== Plb1 (Phospholipase B1, membrane-associated) in Mus musculus ==

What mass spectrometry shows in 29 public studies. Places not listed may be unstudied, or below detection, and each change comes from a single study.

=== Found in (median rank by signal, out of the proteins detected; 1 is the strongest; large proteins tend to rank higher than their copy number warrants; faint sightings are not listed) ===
• feces (microbial community with Mus musculus) [rank 84 of 680 (3 studies, 46 to 340)]
• small intestine epithelium [rank 240 of 4200 (2 studies, 220 to 270)]
• sperm [rank 240 of 4200 (3 studies, 220 to 580)]
• feces [rank 69 of 140 (1 study)]
• cecal contents (microbial community with Mus musculus) [rank 270 of 1800 (1 study)]
• intestinal villus [rank 380 of 1000 (1 study)]
• small intestine [rank 1200 of 6900 (1 study)]
• testis [rank 1700 of 5200 (5 studies, 280 to 2500)]
• ileum [rank 1800 of 6100 (1 study)]
• heart infarct border zone [rank 2000 of 2900 (1 study)]
• colon epithelial cells [rank 3200 of 6800 (1 study)]
• intestine [rank 3500 of 8000 (1 study)]
• round spermatids [rank 4300 of 6100 (2 studies, 3600 to 4900)]

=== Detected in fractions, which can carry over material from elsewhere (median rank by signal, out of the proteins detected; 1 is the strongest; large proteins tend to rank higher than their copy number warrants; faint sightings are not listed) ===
• feces, extracellular proteins (Mus musculus with microbial community) [rank 83 of 370 (1 study)]

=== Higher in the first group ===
• 6-AN/Cys@ZIF-8 (24 h) vs untreated, in mouse Hepa1-6 hepatoma cells: 2.1× (n=4)
• Pkp2 conditional knockout vs control, in right ventricle of mice: 1.6× (n=5)
• round spermatids vs late diplotene spermatocytes, in sorted male germ cells from mouse testis: 2.8× (n=3)
• 4 weeks vs 1 week of age, in spleen of C57BL/6J mice: 6.5× (n=10)

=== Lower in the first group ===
• wild-type Citrobacter rodentium infection vs uninfected, in intestinal epithelial cells isolated from the colon of mice: 1.3× (n=2)
• Mov10l1 conditional knockout vs littermate control, in testes of adult mice: 6.8× (n=5)
• NHWD870 (4 mg/kg, 3 weeks) vs untreated, in testis of six-week-old male C57 mice: 1.7× (n=3)

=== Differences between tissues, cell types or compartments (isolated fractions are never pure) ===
• crypt region (Paneth cell-enriched) vs villi, in laser-capture microdissected regions of mouse small intestine: 18× lower (n=3)
• epithelial cell-enriched fraction vs whole jejunum tissue, in Mus musculus: 5× higher (n=9)